**VIT_14s0068g01960, Acetolactate synthase, Vitis vinifera**

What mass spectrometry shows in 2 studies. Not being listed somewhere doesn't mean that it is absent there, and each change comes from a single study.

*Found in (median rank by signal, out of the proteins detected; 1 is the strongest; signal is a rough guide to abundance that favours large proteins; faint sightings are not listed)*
- berry mesocarp — rank 700 of 1400 (1 study)
- leaf — rank 1300 of 2900 (1 study)
- leaf (Vitis vinifera with Grapevine red blotch virus) — rank 1400 of 3000 (1 study)

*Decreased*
- berry mesocarp of Niagara Rosada grapevine | veraison vs pre-veraison | 5.7× (n=3)
- berry mesocarp of Niagara Rosada grapevine | post-veraison vs pre-veraison | quantified only in Pre-veraison (n=3)